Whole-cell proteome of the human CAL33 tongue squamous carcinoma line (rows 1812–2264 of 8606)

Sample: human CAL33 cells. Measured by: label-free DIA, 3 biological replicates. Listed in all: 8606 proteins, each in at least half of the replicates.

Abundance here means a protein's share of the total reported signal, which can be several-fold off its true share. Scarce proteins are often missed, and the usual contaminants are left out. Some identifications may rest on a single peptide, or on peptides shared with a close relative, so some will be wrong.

- PAWR; 80 ppm
- CNP; 80 ppm
- YME1L1; 80 ppm
- UBE2T; 80 ppm
- SNW1; 79 ppm
- CSTF1; 79 ppm
- GSTK1; 79 ppm
- DAPK3; 79 ppm
- AP2M1; 79 ppm
- RHOA; 79 ppm
- MRPL14; 79 ppm
- SEPHS1; 79 ppm
- MRPL39; 79 ppm
- ESYT2; 79 ppm
- RAVER1; 79 ppm
- SORD; 79 ppm
- ABCD3; 79 ppm
- MTRES1; 79 ppm
- UBR4; 79 ppm
- MAP2K4; 79 ppm
- POLR2H; 78 ppm
- NPTN; 78 ppm
- CKB; 78 ppm
- CCDC6; 78 ppm
- MRPL11; 78 ppm
- RAB11FIP1; 78 ppm
- IMPA1; 78 ppm
- ECPAS; 78 ppm
- TP53BP1; 78 ppm
- SRRM1; 78 ppm
- EBP; 78 ppm
- CYB5A; 78 ppm
- SNAP29; 78 ppm
- DLG1; 78 ppm
- ATL3; 78 ppm
- ALG3; 78 ppm
- ERMP1; 78 ppm
- HAGH; 78 ppm
- EGFR; 77 ppm
- NCLN; 77 ppm
- SEPTIN11; 77 ppm
- BPNT2; 77 ppm
- PPP1R8; 77 ppm
- PTGES2; 77 ppm
- ACSL4; 77 ppm
- RIN1; 77 ppm
- CDK2; 77 ppm
- GLA; 77 ppm
- ABCF3; 77 ppm
- DNPEP; 77 ppm
- CELF1; 77 ppm
- SRPRA; 77 ppm
- LMAN1; 76 ppm
- PLOD3; 76 ppm
- DHX16; 76 ppm
- DKC1; 76 ppm
- MRE11; 76 ppm
- ATP2B1; 76 ppm
- SRP19; 76 ppm
- H1-10; 76 ppm
- RFC1; 76 ppm
- IRS4; 76 ppm
- CHERP; 76 ppm
- PPP1R18; 76 ppm
- EHBP1L1; 76 ppm
- RTN3; 76 ppm
- ME2; 76 ppm
- DYNC1LI1; 75 ppm
- KIF23; 75 ppm
- ELOVL5; 75 ppm
- PPP3R1; 75 ppm
- RIF1; 75 ppm
- MRPL44; 75 ppm
- TCERG1; 75 ppm
- PAFAH1B3; 75 ppm
- PWP1; 75 ppm
- EPN3; 75 ppm
- PBDC1; 75 ppm
- RASA1; 75 ppm
- SEC13; 75 ppm
- BAG1; 75 ppm
- SPAG9; 75 ppm
- ARFIP1; 75 ppm
- CD151; 75 ppm
- ECH1; 75 ppm
- ATP6V1B2; 74 ppm
- STAT3; 74 ppm
- AKAP1; 74 ppm
- AMMECR1L; 74 ppm
- TBC1D7; 74 ppm
- KLC2; 74 ppm
- GATD3; 74 ppm
- FAM83H; 74 ppm
- ARFGAP1; 74 ppm
- SPTLC1; 74 ppm
- CHCHD2; 74 ppm
- SH3PXD2A; 74 ppm
- ARGLU1; 74 ppm
- H2BC26; 74 ppm
- TRAPPC4; 74 ppm
- LUC7L3; 74 ppm
- SUPT6H; 74 ppm
- GNL1; 74 ppm
- GBP1; 74 ppm
- MRPS28; 74 ppm
- UAP1L1; 74 ppm
- SLC25A22; 74 ppm
- ANKHD1; 74 ppm
- CAT; 73 ppm
- PPIE; 73 ppm
- CTR9; 73 ppm
- WIPF1; 73 ppm
- PRPF39; 73 ppm
- RBM12B; 73 ppm
- FBLIM1; 73 ppm
- DDI2; 73 ppm
- CAMK2D; 73 ppm
- SKIC8; 73 ppm
- MED30; 73 ppm
- RAP1GDS1; 73 ppm
- PXN; 73 ppm
- TMOD2; 73 ppm
- LARS2; 73 ppm
- GALE; 73 ppm
- LANCL1; 73 ppm
- ATXN10; 73 ppm
- TXLNG; 73 ppm
- NUP98; 72 ppm
- PPIG; 72 ppm
- VRK1; 72 ppm
- F11R; 72 ppm
- RBM26; 72 ppm
- NT5C2; 72 ppm
- EIF1AD; 72 ppm
- UQCRB; 72 ppm
- EIF4EBP1; 72 ppm
- RBM42; 72 ppm
- HUWE1; 72 ppm
- IGBP1; 72 ppm
- AUP1; 72 ppm
- PTK7; 72 ppm
- NUDCD1; 72 ppm
- MAP2K3; 72 ppm
- TTC4; 72 ppm
- CAPN2; 72 ppm
- CTNND1; 72 ppm
- ATP6V1C1; 72 ppm
- MCCC1; 72 ppm
- MICALL1; 72 ppm
- TEX10; 72 ppm
- RRP1; 72 ppm
- SRSF5; 72 ppm
- YY1; 71 ppm
- DHX29; 71 ppm
- MTREX; 71 ppm
- STK26; 71 ppm
- NIF3L1; 71 ppm
- PLAA; 71 ppm
- LUC7L; 71 ppm
- PPP1R7; 71 ppm
- NELFE; 71 ppm
- SH3GLB2; 71 ppm
- MET; 71 ppm
- PUM1; 71 ppm
- PXYLP1; 71 ppm
- ABHD15; 71 ppm
- RPS6KA3; 71 ppm
- NDUFA12; 71 ppm
- DLAT; 71 ppm
- SMC3; 71 ppm
- PFN3; 71 ppm
- PRPSAP2; 71 ppm
- RXRB; 71 ppm
- MRPL18; 70 ppm
- AKR1C3; 70 ppm
- SMPD4; 70 ppm
- SUMF2; 70 ppm
- RGPD3; 70 ppm
- MYEF2; 70 ppm
- UBTF; 70 ppm
- CLIC4; 70 ppm
- TMED4; 70 ppm
- PSAP; 70 ppm
- HMBS; 70 ppm
- PACSIN2; 70 ppm
- PYCR2; 70 ppm
- TRMT6; 70 ppm
- PPP3CA; 70 ppm
- ARHGAP17; 70 ppm
- DGKA; 70 ppm
- CCNK; 70 ppm
- ZC3H14; 70 ppm
- PDHB; 70 ppm
- YLPM1; 70 ppm
- PDHA1; 70 ppm
- PPP2R5C; 70 ppm
- NDUFS4; 70 ppm
- AP1M1; 70 ppm
- IFITM3; 70 ppm
- NIFK; 69 ppm
- NUDT1; 69 ppm
- DIS3L2; 69 ppm
- FKBP2; 69 ppm
- CBX5; 69 ppm
- TM9SF4; 69 ppm
- ANXA10; 69 ppm
- POLR2C; 69 ppm
- VCAN; 69 ppm
- UROD; 69 ppm
- CYB5R1; 69 ppm
- TIPIN; 69 ppm
- CPNE1; 69 ppm
- FYCO1; 69 ppm
- UBE2E2; 69 ppm
- PML; 68 ppm
- C8orf82; 68 ppm
- NIPSNAP1; 68 ppm
- CSTF3; 68 ppm
- NAPRT; 68 ppm
- PDCL; 68 ppm
- CDC34; 68 ppm
- EXOSC6; 68 ppm
- MLEC; 68 ppm
- PREB; 68 ppm
- PLTP; 68 ppm
- TOP2A; 68 ppm
- PELO; 68 ppm
- IRGQ; 68 ppm
- SIN3A; 68 ppm
- ABCF2; 68 ppm
- GMDS; 68 ppm
- PLK1; 68 ppm
- EPHA7; 68 ppm
- NSF; 68 ppm
- TIA1; 68 ppm
- DNTTIP2; 67 ppm
- PRKCH; 67 ppm
- GGA1; 67 ppm
- XPNPEP1; 67 ppm
- SAFB2; 67 ppm
- AGBL1; 67 ppm
- H1-3; 67 ppm
- NDUFB5; 67 ppm
- TMX3; 67 ppm
- SH2D1A; 67 ppm
- MCTS1; 67 ppm
- PITRM1; 67 ppm
- DFFA; 67 ppm
- DCUN1D5; 67 ppm
- ITM2B; 67 ppm
- SEH1L; 67 ppm
- HTATIP2; 67 ppm
- CUL4A; 67 ppm
- SNX12; 67 ppm
- SCO1; 67 ppm
- GEMIN5; 67 ppm
- MRPL2; 67 ppm
- SPINT2; 67 ppm
- ATP6V1H; 67 ppm
- GHITM; 67 ppm
- COPS5; 67 ppm
- RFC5; 66 ppm
- TANC1; 66 ppm
- NDUFAF2; 66 ppm
- XRCC1; 66 ppm
- PARP4; 66 ppm
- OSBPL3; 66 ppm
- NDUFC2; 66 ppm
- LSM12; 66 ppm
- PSMD9; 66 ppm
- PPP1R9B; 66 ppm
- THUMPD1; 66 ppm
- DENR; 66 ppm
- SEC62; 66 ppm
- PTCD3; 66 ppm
- PKP3; 66 ppm
- SNX8; 66 ppm
- SBDS; 66 ppm
- NIPSNAP2; 66 ppm
- SF3B5; 66 ppm
- SERF2; 66 ppm
- HGH1; 66 ppm
- RIOX2; 66 ppm
- TRIP10; 66 ppm
- CBFB; 66 ppm
- MRI1; 66 ppm
- UCK2; 66 ppm
- MANF; 66 ppm
- DHX38; 66 ppm
- MRPL46; 66 ppm
- PSMG1; 66 ppm
- PPP1R13L; 65 ppm
- GLOD4; 65 ppm
- RRAS2; 65 ppm
- BCAR1; 65 ppm
- POLR2B; 65 ppm
- GNL3; 65 ppm
- GNPDA1; 65 ppm
- KRR1; 65 ppm
- GYS1; 65 ppm
- SRPK2; 65 ppm
- YTHDC2; 65 ppm
- EIF2B4; 65 ppm
- ITPRID2; 65 ppm
- TYMS; 65 ppm
- TXLNA; 65 ppm
- CA4; 65 ppm
- BRD4; 65 ppm
- MYO18A; 65 ppm
- MRPL23; 65 ppm
- INTS3; 65 ppm
- ZFYVE19; 65 ppm
- UHRF1; 65 ppm
- UACA; 65 ppm
- POLE3; 65 ppm
- WNK1; 65 ppm
- TSG101; 64 ppm
- FDFT1; 64 ppm
- WDR74; 64 ppm
- IFT122; 64 ppm
- ALG2; 64 ppm
- CIAO1; 64 ppm
- BST2; 64 ppm
- SLC25A26; 64 ppm
- LARP4B; 64 ppm
- PLXNA2; 64 ppm
- DR1; 64 ppm
- CA2; 64 ppm
- MRGBP; 64 ppm
- PSMD10; 64 ppm
- CISD2; 64 ppm
- HEATR1; 64 ppm
- CTSZ; 64 ppm
- BUD31; 64 ppm
- PDHX; 64 ppm
- FBXL18; 64 ppm
- DDX60; 64 ppm
- DDRGK1; 64 ppm
- MOCS3; 64 ppm
- CREB1; 64 ppm
- CCAR1; 64 ppm
- MRPS9; 64 ppm
- WDR81; 64 ppm
- ADNP; 64 ppm
- SLC12A2; 64 ppm
- SF3A2; 64 ppm
- NRBP1; 64 ppm
- COX17; 63 ppm
- NHP2; 63 ppm
- ANAPC7; 63 ppm
- NUDT9; 63 ppm
- SLC12A6; 63 ppm
- SMARCA1; 63 ppm
- KIF2A; 63 ppm
- MCAM; 63 ppm
- WTAP; 63 ppm
- TWF1; 63 ppm
- CASK; 63 ppm
- XPO7; 63 ppm
- SMARCC2; 63 ppm
- LBR; 63 ppm
- MRPL15; 63 ppm
- MMAB; 63 ppm
- EHD2; 63 ppm
- PDXK; 63 ppm
- FAH; 63 ppm
- SMARCE1; 63 ppm
- PPP2R5D; 63 ppm
- PLOD1; 63 ppm
- SEC23IP; 63 ppm
- PGM3; 62 ppm
- CLPX; 62 ppm
- UTP11; 62 ppm
- FIP1L1; 62 ppm
- DRAP1; 62 ppm
- ESF1; 62 ppm
- DIDO1; 62 ppm
- PCBD1; 62 ppm
- DHRS7; 62 ppm
- ARL2BP; 62 ppm
- GOLGA2; 62 ppm
- NT5C3A; 62 ppm
- PURA; 62 ppm
- MRPL3; 62 ppm
- CHAF1B; 62 ppm
- ME1; 62 ppm
- PUM3; 62 ppm
- TSPAN3; 62 ppm
- NFU1; 62 ppm
- FDXR; 62 ppm
- SDAD1; 61 ppm
- COG8; 61 ppm
- PTPN23; 61 ppm
- FTH1; 61 ppm
- ALKBH6; 61 ppm
- NDUFA7; 61 ppm
- FXYD3; 61 ppm
- PSME3IP1; 61 ppm
- ELP1; 61 ppm
- NUP58; 61 ppm
- POLR2E; 61 ppm
- CPSF1; 61 ppm
- AGR2; 61 ppm
- PAPSS2; 61 ppm
- STXBP5; 61 ppm
- GPHN; 61 ppm
- PWP2; 61 ppm
- DNAJC21; 61 ppm
- TFAM; 61 ppm
- TNFRSF12A; 61 ppm
- RAB3GAP1; 61 ppm
- KIFBP; 61 ppm
- NDUFAB1; 61 ppm
- STK3; 61 ppm
- AK1; 61 ppm
- DNAJC2; 60 ppm
- CDC42EP1; 60 ppm
- ADSL; 60 ppm
- COX7B; 60 ppm
- RECQL; 60 ppm
- UTP3; 60 ppm
- SSR3; 60 ppm
- CPSF7; 60 ppm
- HSBP1; 60 ppm
- PRKAA1; 60 ppm
- DPF2; 60 ppm
- MRPS11; 60 ppm
- ZW10; 60 ppm
- CPSF2; 60 ppm
- IDH2; 60 ppm
- DHTKD1; 60 ppm
- AMPD2; 60 ppm
- PATJ; 60 ppm
- UAP1; 60 ppm
- ASL; 60 ppm
- PAPSS1; 60 ppm
- DPM3; 60 ppm
- NELFB; 60 ppm
- SAMD9; 60 ppm
- PRPS1; 60 ppm
- SCAF4; 60 ppm
- VSNL1; 60 ppm
- CKMT1A; 60 ppm
- AGK; 60 ppm
- USP9X; 59 ppm
- CUL1; 59 ppm
- FAM91A1; 59 ppm
- SEC24B; 59 ppm
- CD99; 59 ppm
- TK1; 59 ppm
- ACBD3; 59 ppm
- WDR36; 59 ppm
- ATP2C1; 59 ppm